**arp-1 Actin-Related Proteins in Caenorhabditis elegans [Q9NA98]**

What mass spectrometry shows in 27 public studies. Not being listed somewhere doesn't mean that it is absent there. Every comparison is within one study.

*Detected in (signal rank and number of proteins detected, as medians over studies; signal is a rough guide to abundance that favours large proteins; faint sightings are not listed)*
- larva	rank 590 of 3300 (1 study)
- whole body	rank 770 of 4700 (7 studies, 390 to 1400)
- whole animal	rank 810 of 4700 (4 studies, 560 to 1100)
- young adult	rank 860 of 5200 (2 studies, 810 to 900)
- embryo	rank 520 of 1900 (1 study)
- gonad	rank 620 of 2500 (1 study)
- whole organism	rank 800 of 4100 (6 studies, 400 to 1000)
- dauer larva	rank 710 of 3100 (1 study)
- whole worm	rank 480 of 1400 (1 study)
- L4 larva	rank 770 of 1700 (1 study)
- intestine	rank 920 of 2100 (1 study)
- adult worm	rank 970 of 2100 (1 study)

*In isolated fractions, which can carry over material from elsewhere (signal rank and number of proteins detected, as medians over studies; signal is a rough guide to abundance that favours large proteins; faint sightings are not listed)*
- whole-animal lysate, insoluble fraction	rank 310 of 2700 (1 study)
- whole animal, insoluble fraction	rank 560 of 3900 (1 study)
- whole animal, polysomes	rank 630 of 2900 (1 study)
- whole-animal lysate, soluble fraction	rank 840 of 4000 (1 study)

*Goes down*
- soluble fraction of lysate from non-synchronized hsp-17 deletion Caenorhabditis elegans heated at 37 °C; added Sip1 vs no added chaperone: 1.7x (n=4)

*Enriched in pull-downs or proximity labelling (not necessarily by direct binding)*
- immunoprecipitates from wild-type Caenorhabditis elegans at day 5 of adulthood; anti-Lys48-linked polyubiquitin IP vs anti-FLAG control IP: 2.7x (n=3)

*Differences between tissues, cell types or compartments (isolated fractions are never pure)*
- Caenorhabditis elegans; gonad vs intestine, single-worm tissue: 1.8x higher (n=6)